Metabolite changes in Plasmodium falciparum-infected red blood cells treated with MLN0128 (sapanisertib)

Human red blood cells infected with trophozoite-stage Plasmodium falciparum 3D7 were enriched magnetically and exposed for 2.5 hours to MLN0128 (sapanisertib) at ten times its growth-inhibitory concentration, then compared with untreated infected cells. MLN0128 was developed as an ATP-competitive inhibitor of human mTOR and also inhibits several Plasmodium kinases. Metabolites were measured by reversed-phase LC-MS in negative ion mode.

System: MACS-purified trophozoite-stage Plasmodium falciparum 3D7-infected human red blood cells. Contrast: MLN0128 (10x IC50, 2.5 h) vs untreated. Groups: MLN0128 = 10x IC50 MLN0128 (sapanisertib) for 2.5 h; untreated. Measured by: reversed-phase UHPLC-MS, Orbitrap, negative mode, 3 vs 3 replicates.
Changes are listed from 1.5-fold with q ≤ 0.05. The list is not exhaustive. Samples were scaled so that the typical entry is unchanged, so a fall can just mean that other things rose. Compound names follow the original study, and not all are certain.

Of 177 compounds compared, 6 were higher and 20 lower in “MLN0128” than in “untreated”.

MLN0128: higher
- Cystine: 2.8x, 3/3 agree, q=0.01
- dCDP: 2.6x, 3/3 agree, q=0.0001
- CDP: 2.2x, 3/3 agree, q=2e-05
- UDP: 2x, 3/3 agree, q=9e-06
- dTDP: 2x, 3/3 agree, q=0.0001
- GDP: 1.7x, 3/3 agree, q=0.0001

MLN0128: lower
- His-Val-Asp-Asp: 11x, 3/3 agree, q=1e-05
- Pro-Thr-Thr: 7.2x, 3/3 agree, q=0.0002
- Ser-Asp-Leu: 7.1x, 3/3 agree, q=0.002
- Asp-Leu-His: 6.1x, 3/3 agree, q=3e-06
- Pro-Val-Asn-Phe: 5.3x, 3/3 agree, q=0.0007
- Acetyllysine: 4.7x, 3/3 agree, q=0.0004
- Pro-Glu-Glu-Lys: 4.5x, 3/3 agree, q=2e-05
- Pro-Glu-Glu: 4x, 3/3 agree, q=9e-06
- Asp-Leu-Ser: 4x, 3/3 agree, q=5e-06
- Dihydroorotic acid: 3.5x, 3/3 agree, q=8e-05
- N-Acetylornithine: 3.4x, 3/3 agree, q=2e-05
- Deoxyuridine: 3.3x, 3/3 agree, q=0.007
- Pro-Glu: 3x, 3/3 agree, q=2e-05
- Val-Asp: 2.7x, 3/3 agree, q=2e-05
- Pipecolic acid: 2.4x, 3/3 agree, q=8e-05
- Pro-Asp: 2.3x, 3/3 agree, q=9e-06
- Ser-Asp: 2.2x, 3/3 agree, q=5e-05
- N-Carbamoylaspartic acid: 1.9x, 3/3 agree, q=4e-05
- PRPP: 1.6x, 3/3 agree, q=0.002
- Malic acid: 1.5x, 3/3 agree, q=0.0006

Most of the decreases are short peptides matching haemoglobin sequences (for example Pro-Glu-Glu-Lys from the beta chain and Pro-Val-Asn-Phe from the alpha chain), consistent with slowed digestion of host haemoglobin. Several nucleoside diphosphates (CDP, dCDP, UDP, dTDP, GDP) rise, while early pyrimidine intermediates such as dihydroorotic acid and N-carbamoylaspartic acid fall.